**PURB, Purine rich element binding protein B in Sus scrofa**

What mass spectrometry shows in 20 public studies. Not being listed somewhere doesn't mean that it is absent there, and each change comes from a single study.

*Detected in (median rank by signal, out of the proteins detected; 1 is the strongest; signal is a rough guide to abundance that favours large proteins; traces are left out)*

* pancreas — #1000 of 6500 (2 studies, 910 to 1100)
* small intestine submucosa — #520 of 1300 (1 study)
* lung lower lobe — #990 of 3200 (1 study)
* stomach fundus — #890 of 2400 (1 study)
* cerebral cortex — #1200 of 4600 (1 study)
* lung upper lobe — #1000 of 2900 (1 study)
* lung — #990 of 2800 (2 studies, 510 to 1500)
* lung — #1300 of 4200 (2 studies, 1200 to 1300)
* longissimus dorsi muscle — #1400 of 5100 (1 study)
* endometrium — #1500 of 5100 (1 study)
* breast — #1000 of 2200 (1 study)
* jejunum — #1300 of 3500 (1 study)
* heart left ventricle — #1300 of 3500 (1 study)
* ileum — #1300 of 3300 (1 study)
* IPEC-J2 cells — #1000 of 2000 (1 study)
* pancreatic ductal organoids — #2300 of 8300 (1 study)
* stomach pylorus — #1400 of 3000 (1 study)
* pituitary gland — #2000 of 6400 (1 study)
* skeletal muscle — #1400 of 3000 (1 study)
* artery — #1200 of 2100 (1 study)
* distal colon — #1600 of 3200 (1 study)
* IPEC-J2 cells (Sus scrofa with Salmonella enterica) — #1300 of 2100 (1 study)
* caudate nucleus — #2400 of 5100 (1 study)
* anterior pituitary cells — #2700 of 6400 (1 study)
* cecum — #2100 of 3500 (1 study)
* liver — #2800 of 5600 (1 study)